## Glutamate dehydrogenase (SAOUHSC_00895), Staphylococcus aureus

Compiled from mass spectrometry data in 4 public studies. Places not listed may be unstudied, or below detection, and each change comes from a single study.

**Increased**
- ciprofloxacin-resistant Staphylococcus aureus (strain NCTC 8325 background); A549 cell infection environment vs TSB medium: 2.9-fold (n=3)
- Staphylococcus aureus USA300 JE2 strains grown in Mueller-Hinton broth; monensin-resistant mutant 1 vs susceptible parent strain: 1.4-fold (n=2)
- Staphylococcus aureus USA300 JE2 strains grown in Mueller-Hinton broth; monensin-resistant mutant 2 vs susceptible parent strain: 1.4-fold (n=2)

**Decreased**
- ciprofloxacin-resistant Staphylococcus aureus (strain NCTC 8325 background) vs ciprofloxacin-sensitive Staphylococcus aureus (strain NCTC 8325 background); ciprofloxacin-resistant vs ciprofloxacin-sensitive strain, both in TSB medium: 2.5-fold (n=3)
- Staphylococcus aureus NCTC 8325 bacteria adhered to 3D-printed Ti-6Al-4V ELI surfaces for 8 h; TiO2 nanotube surface vs plain 3D-printed titanium surface: 1.6-fold (n=3)

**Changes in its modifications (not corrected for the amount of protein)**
- S264 phosphorylation (Q2FZU5): Staphylococcus aureus NCTC 8325 cells; stp deletion vs wild type, both at pH 5.5: 2.2-fold lower (n=4)
- S264 phosphorylation (Q2FZU5): Staphylococcus aureus NCTC 8325 cells; acidic pH 5.5 vs pH 7.4, wild type: 2.7-fold higher (n=4)